**Mus musculus Mucolipin-2 (Mcoln2) [Q8K595]**

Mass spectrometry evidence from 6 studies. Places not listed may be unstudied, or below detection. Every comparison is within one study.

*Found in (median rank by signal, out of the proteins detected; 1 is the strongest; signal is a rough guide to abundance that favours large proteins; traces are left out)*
- colon epithelial cells — rank 2700 of 6800 (1 study)
- bone marrow-derived macrophages — rank 3400 of 6100 (1 study)

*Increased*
- Compound 27 Elovl1 inhibitor (7 days) vs vehicle [membrane fraction of bone marrow cells from INR leukemic mice co-cultured with bone marrow endothelial cells]: 2.8x (n=3)
- DSS colitis day 38 vs healthy [decellularized extracellular matrix of colon from mice]: 4.3x (n=5)
- LPS (24 h) vs untreated, in wild type cells [immortalized adult-derived mouse microglial (IMG) cells]: 2x (n=3)
- interleukin-4 (24 h) vs untreated, in Kdm5b knockout cells [immortalized adult-derived mouse microglial (IMG) cells]: 1.7x (n=3)

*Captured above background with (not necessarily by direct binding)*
- 10 µM sterculic acid vs vehicle, both after 100 ng/mL LPS for 24 h [streptavidin pull-downs of biotin-tetrazine clicked proteins from mouse DC2.4 dendritic cells]: 2.5x (n=3)